Methylthioribulose-1-phosphate dehydratase (APIP), Bos taurus [Q0VCJ2]

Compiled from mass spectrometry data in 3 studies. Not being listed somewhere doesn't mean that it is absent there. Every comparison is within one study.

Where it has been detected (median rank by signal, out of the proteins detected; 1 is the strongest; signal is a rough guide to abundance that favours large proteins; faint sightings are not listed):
• submandibular gland	#900 of 3100 (1 study)
• kidney	#2000 of 5200 (1 study)
• granulosa cells	#2100 of 4100 (1 study)